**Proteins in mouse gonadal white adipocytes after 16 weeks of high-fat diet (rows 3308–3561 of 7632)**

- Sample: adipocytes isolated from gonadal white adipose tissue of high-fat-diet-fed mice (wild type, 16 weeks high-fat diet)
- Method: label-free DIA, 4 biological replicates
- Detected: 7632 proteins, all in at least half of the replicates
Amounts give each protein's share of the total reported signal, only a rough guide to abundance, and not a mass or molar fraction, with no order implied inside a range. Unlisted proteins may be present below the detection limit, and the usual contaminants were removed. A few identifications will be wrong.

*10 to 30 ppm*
- Aarsd1 (Alanyl-tRNA editing protein Aarsd1)
- Abcb7 (Iron-sulfur clusters transporter ABCB7, mitochondrial)
- Abhd10 (Palmitoyl-protein thioesterase ABHD10, mitochondrial)
- Ablim2 (Actin-binding LIM protein 2)
- Ablim3 (Actin-binding LIM protein 3)
- Abraxas2 (BRISC complex subunit Abraxas 2)
- Acap2 (Arf-GAP with coiled-coil, ANK repeat and PH domain-containing protein 2)
- Ace (Angiotensin-converting enzyme)
- Acot8 (Acyl-coenzyme A thioesterase 8)
- Acsl3 (Fatty acid CoA ligase Acsl3)
- Acy3 (N-acyl-aromatic-L-amino acid amidohydrolase (carboxylate-forming))
- Adgrf5 (Adhesion G protein-coupled receptor F5)
- Agl (Glycogen debranching enzyme)
- Agpat4 (1-acyl-sn-glycerol-3-phosphate acyltransferase delta)
- Aldob (Fructose-bisphosphate aldolase B)
- Amfr (E3 ubiquitin-protein ligase AMFR)
- Apoc2 (Apolipoprotein C-II)
- Arfgap2 (ADP-ribosylation factor GTPase-activating protein 2)
- Arglu1 (Arginine and glutamate-rich protein 1)
- Arhgap30 (Rho GTPase activating protein 30)
- Arhgap4 (Rho GTPase activating protein 4)
- Atp11b (Phospholipid-transporting ATPase IF)
- Atp2c1 (Calcium-transporting ATPase type 2C member 1)
- Atpaf2 (ATP synthase mitochondrial F1 complex assembly factor 2)
- B4galt6 (Beta-1,4-galactosyltransferase 6)
- B9d1 (B9 domain-containing protein 1)
- Bag5 (BAG family molecular chaperone regulator 5)
- Bckdk (Branched-chain alpha-ketoacid dehydrogenase kinase)
- Bclaf1 (Bcl-2-associated transcription factor 1)
- Bloc1s2 (Biogenesis of lysosome-related organelles complex 1 subunit 2)
- Bmp2k (BMP-2-inducible protein kinase)
- Bpnt2 (Golgi-resident adenosine 3',5'-bisphosphate 3'-phosphatase)
- Bst1 (ADP-ribosyl cyclase/cyclic ADP-ribose hydrolase 2)
- Cant1 (Soluble calcium-activated nucleotidase 1)
- Capn7 (Calpain-7)
- Casc3 (Protein CASC3)
- Cblb (E3 ubiquitin-protein ligase CBL-B)
- Cc2d1a (Coiled-coil and C2 domain-containing protein 1A)
- Cd302 (CD302 antigen)
- Cdc16 (Cell division cycle protein 16 homolog)
- Ciao1 (Probable cytosolic iron-sulfur protein assembly protein CIAO1)
- Clec12a (C-type lectin domain family 12 member A)
- Clptm1l (Lipid scramblase CLPTM1L)
- Cog3 (Conserved oligomeric Golgi complex subunit 3)
- Cog5 (Conserved oligomeric Golgi complex subunit 5)
- Cog8 (Conserved oligomeric Golgi complex subunit 8)
- Col3a1 (Collagen alpha-1(III) chain)
- Commd3 (COMM domain-containing protein 3)
- Copz2 (Coatomer subunit zeta-2)
- Coq6 (Ubiquinone biosynthesis monooxygenase COQ6, mitochondrial)
- Ctso (Cathepsin O)
- Cul2 (Cullin-2)
- Dcps (m7GpppX diphosphatase)
- Dcun1d1 (DCN1-like protein 1)
- Dennd4b (DENN domain-containing protein 4B)
- Desi2 (Deubiquitinase DESI2)
- Dkc1 (H/ACA ribonucleoprotein complex subunit DKC1)
- Dnah10 (Dynein, axonemal, heavy chain 10)
- Dnajb1 (DnaJ homolog subfamily B member 1)
- Dnajc2 (DnaJ homolog subfamily C member 2)
- Dnajc7 (DnaJ homolog subfamily C member 7)
- Dock7 (Dedicator of cytokinesis protein 7)
- Dolpp1 (Dolichyldiphosphatase 1)
- Dop1b (Protein DOP1B)
- Dpp4 (Dipeptidyl peptidase 4)
- Drg1 (Developmentally-regulated GTP-binding protein 1)
- Ece1 (Endothelin-converting enzyme 1)
- Efr3b (Protein EFR3 homolog B)
- Elp3 (Elongator complex protein 3)
- Epb41 (Protein 4.1)
- Epn2 (Epsin-2)
- Exosc3 (Exosome complex component RRP40)
- Exosc4 (Exosome complex component RRP41)
- Fhod1 (FH1/FH2 domain-containing protein 1)
- Fkbp11 (Peptidyl-prolyl cis-trans isomerase FKBP11)
- Fn3krp (Ketosamine-3-kinase)
- Fnta (Protein farnesyltransferase/geranylgeranyltransferase type-1 subunit alpha)
- Galnt7 (N-acetylgalactosaminyltransferase 7)
- Gclc (Glutamate--cysteine ligase catalytic subunit)
- Get1 (Guided entry of tail-anchored proteins factor 1)
- Ggcx (Vitamin K-dependent gamma-carboxylase)
- Ghdc (GH3 domain-containing protein)
- Gk (Glycerol kinase)
- Gmds (GDP-mannose 4,6 dehydratase)
- Golga4 (Golgin subfamily A member 4)
- Golga7 (Golgin subfamily A member 7)
- Golim4 (Golgi integral membrane protein 4)
- Gpr107 (Protein GPR107)
- Grk6 (G protein-coupled receptor kinase 6)
- Gtf2i (General transcription factor II-I)
- H2-Q10 (H-2 class I histocompatibility antigen, Q10 alpha chain)
- Hdgfl2 (Hepatoma-derived growth factor-related protein 2)
- Hs2st1 (Heparan sulfate 2-O-sulfotransferase 1)
- Hypk (Huntingtin-interacting protein K)
- Ifih1 (Interferon-induced helicase C domain-containing protein 1)
- Igkv5-39 (Immunoglobulin kappa variable 5-39)
- Ikbkb (Inhibitor of nuclear factor kappa-B kinase subunit beta)
- Ikbkg (NF-kappa-B essential modulator)
- Inpp5a (Inositol polyphosphate-5-phosphatase A)
- Ints3 (Integrator complex subunit 3)
- Iqsec1 (IQ motif and SEC7 domain-containing protein 1)
- Irf3 (Interferon regulatory factor 3)
- Itgad (Integrin alpha-D)
- Kyat3 (Kynurenine--oxoglutarate transaminase 3)
- Lyplal1 (Lysophospholipase-like protein 1)
- Lztfl1 (Leucine zipper transcription factor-like protein 1)
- Macrod1 (ADP-ribose glycohydrolase MACROD1)
- Man1a2 (Mannosyl-oligosaccharide 1,2-alpha-mannosidase IB)
- Man2b2 (Epididymis-specific alpha-mannosidase)
- Mboat7 (Membrane-bound acylglycerophosphatidylinositol O-acyltransferase MBOAT7)
- Mfn2 (Mitofusin-2)
- Mlkl (Mixed lineage kinase domain-like protein)
- Mms19 (MMS19 nucleotide excision repair protein homolog)
- Morf4l2 (Mortality factor 4-like protein 2)
- Mpp7 (MAGUK p55 subfamily member 7)
- Mrm3 (rRNA methyltransferase 3, mitochondrial)
- Mrpl3 (Large ribosomal subunit protein uL3m)
- Mrpl37 (Large ribosomal subunit protein mL37)
- Mrpl40 (Large ribosomal subunit protein mL40)
- Mrpl9 (Large ribosomal subunit protein bL9m)
- Mrps22 (Small ribosomal subunit protein mS22)
- Mrps27 (Small ribosomal subunit protein mS27)
- Mrps34 (Small ribosomal subunit protein mS34)
- Mrps5 (Small ribosomal subunit protein uS5m)
- Mrps9 (Small ribosomal subunit protein uS9m)
- Msrb2 (Methionine-R-sulfoxide reductase B2, mitochondrial)
- Mtif2 (Translation initiation factor IF-2, mitochondrial)
- Mtss1 (Protein MTSS 1)
- Mvk (Mevalonate kinase)
- Naa35 (N-alpha-acetyltransferase 35, NatC auxiliary subunit)
- Nbas (Neuroblastoma amplified sequence)
- Nck2 (Cytoplasmic protein NCK2)
- Ndufaf3 (NADH dehydrogenase [ubiquinone] 1 alpha subcomplex assembly factor 3)
- Nf2 (Merlin)
- Nhlrc2 (NHL repeat-containing protein 2)
- Nhp2 (H/ACA ribonucleoprotein complex subunit 2)
- Nipsnap1 (Protein NipSnap homolog 1)
- Nol3 (Nucleolar protein 3)
- Nqo1 (NAD(P)H dehydrogenase [quinone] 1)
- Nrm (Nurim)
- Nudt2 (Bis(5'-nucleosyl)-tetraphosphatase [asymmetrical])
- Nudt4 (Diphosphoinositol polyphosphate phosphohydrolase 2)
- Nudt9 (ADP-ribose pyrophosphatase, mitochondrial)
- Nup88 (Nuclear pore complex protein Nup88)
- Otulin (Ubiquitin thioesterase otulin)
- Oxa1l (Mitochondrial inner membrane protein OXA1L)
- P10404 (MLV-related proviral Env polyprotein)
- Pacs1 (Phosphofurin acidic cluster sorting protein 1)
- Parp4 (Protein mono-ADP-ribosyltransferase PARP4)
- Pde12 (2',5'-phosphodiesterase 12)
- Pdlim2 (PDZ and LIM domain protein 2)
- Pdlim4 (PDZ and LIM domain protein 4)
- Pecr (Peroxisomal trans-2-enoyl-CoA reductase)
- Pex5 (Peroxisomal targeting signal 1 receptor)
- Pgm3 (Phosphoacetylglucosamine mutase)
- Piezo1 (Piezo-type mechanosensitive ion channel component 1)
- Pigk (GPI-anchor transamidase)
- Pik3ap1 (Phosphoinositide 3-kinase adapter protein 1)
- Pla1a (Phospholipase A1 member A)
- Pla2g4a (Cytosolic phospholipase A2)
- Plcb4 (1-phosphatidylinositol 4,5-bisphosphate phosphodiesterase)
- Plcg2 (1-phosphatidylinositol 4,5-bisphosphate phosphodiesterase gamma-2)
- Polr1c (DNA-directed RNA polymerases I and III subunit RPAC1)
- Ppif (Peptidyl-prolyl cis-trans isomerase F, mitochondrial)
- Ppm1f (Protein phosphatase 1F)
- Ppox (Protoporphyrinogen oxidase)
- Ppp1r9b (Neurabin-2)
- Pqbp1 (Polyglutamine-binding protein 1)
- Prpf38b (Pre-mRNA-splicing factor 38B)
- Ptrhd1 (Putative peptidyl-tRNA hydrolase PTRHD1)
- Q9D7E4 (UPF0449 protein C19orf25 homolog)
- Rabac1 (Prenylated Rab acceptor protein 1)
- Rabep1 (Rab GTPase-binding effector protein 1)
- Rabl6 (Rab-like protein 6)
- Rad21 (Double-strand-break repair protein rad21 homolog)
- Ralgapb (Ral GTPase-activating protein subunit beta)
- Ranbp10 (Ran-binding protein 10)
- Rela (Transcription factor p65)
- Ric8a (Chaperone Ric-8A)
- Rnf13 (E3 ubiquitin-protein ligase RNF13)
- Rsl1d1 (Ribosomal L1 domain-containing protein 1)
- Scyl1 (N-terminal kinase-like protein)
- Sdhaf4 (Succinate dehydrogenase assembly factor 4, mitochondrial)
- Sdhd (Succinate dehydrogenase [ubiquinone] cytochrome b small subunit, mitochondrial)
- Sec11c (Signal peptidase complex catalytic subunit SEC11C)
- Sec24a (Protein transport protein Sec24A)
- Selenot (Thioredoxin reductase-like selenoprotein T)
- Serpina1d (Alpha-1-antitrypsin 1-4)
- Serpinb8 (Serpin B8)
- Sf3b5 (Splicing factor 3B subunit 5)
- Sh3bgrl2 (SH3 domain-binding glutamic acid-rich-like protein 2)
- Shoc2 (Leucine-rich repeat protein SHOC-2)
- Slc12a4 (Solute carrier family 12 member 4)
- Slc25a17 (Peroxisomal membrane protein PMP34)
- Smarca4 (SWI/SNF-related matrix-associated actin-dependent regulator of chromatin subfamily A member 4)
- Snrpb (Small nuclear ribonucleoprotein-associated protein B)
- Snx18 (Sorting nexin-18)
- Sorbs3 (Vinexin)
- Specc1 (Cytospin-B)
- Srd5a3 (Polyprenal reductase)
- Ssr3 (Translocon-associated protein subunit gamma)
- Strip1 (Striatin-interacting protein 1)
- Strn3 (Striatin-3)
- Strn4 (Striatin-4)
- Stx16 (Syntaxin-16)
- Stxbp1 (Syntaxin-binding protein 1)
- Sumo1 (Small ubiquitin-related modifier 1)
- Syne2 (Nesprin-2)
- Tbc1d20 (TBC1 domain family member 20)
- Tbce (Tubulin-specific chaperone E)
- Tfrc (Transferrin receptor protein 1)
- Thbd (Thrombomodulin)
- Thoc1 (THO complex subunit 1)
- Tmed1 (Transmembrane emp24 domain-containing protein 1)
- Tmem106a (Transmembrane protein 106A)
- Tmem168 (Transmembrane protein 168)
- Tmem256 (Transmembrane protein 256)
- Tmem38b (Trimeric intracellular cation channel type B)
- Tnpo3 (Transportin-3)
- Tor1a (Torsin-1A)
- Tor3a (Torsin-3A)
- Trappc11 (Trafficking protein particle complex subunit 11)
- Trip12 (E3 ubiquitin-protein ligase TRIP12)
- Trmt10c (tRNA methyltransferase 10 homolog C)
- Tspan4 (Tetraspanin-4)
- Ttbk2 (Tau-tubulin kinase 2)
- Ttc1 (Tetratricopeptide repeat protein 1)
- Ttyh2 (Protein tweety homolog 2)
- Txndc15 (Thioredoxin domain-containing protein 15)
- U2surp (U2 snRNP-associated SURP motif-containing protein)
- Uba7 (Ubiquitin-like modifier-activating enzyme 7)
- Ube2e1 (Ubiquitin-conjugating enzyme E2 E1)
- Ube4b (Ubiquitin conjugation factor E4 B)
- Ubxn6 (UBX domain-containing protein 6)
- Use1 (Vesicle transport protein USE1)
- Usp10 (Ubiquitin carboxyl-terminal hydrolase 10)
- Usp39 (Ubiquitin carboxyl-terminal hydrolase 39)
- Usp4 (Ubiquitin carboxyl-terminal hydrolase 4)
- Usp47 (Ubiquitin carboxyl-terminal hydrolase 47)
- Usp8 (Ubiquitin carboxyl-terminal hydrolase 8)
- Utp20 (Small subunit processome component 20 homolog)
- Vcpip1 (Deubiquitinating protein VCPIP1)
- Vps26c (Vacuolar protein sorting-associated protein 26C)
- Vps50 (Syndetin)
- Vps52 (Vacuolar protein sorting-associated protein 52 homolog)
- Vps53 (Vacuolar protein sorting-associated protein 53 homolog)
- Washc1 (WASH complex subunit 1)
- Wdr37 (WD repeat-containing protein 37)
- Wls (Protein wntless homolog)
- Yipf1 (Protein YIPF1)
- Zc3hav1 (Zinc finger CCCH-type antiviral protein 1)
- Znf706 (Zinc finger protein 706)
- Znrf2 (E3 ubiquitin-protein ligase ZNRF2)
- Zpr1 (Zinc finger protein ZPR1)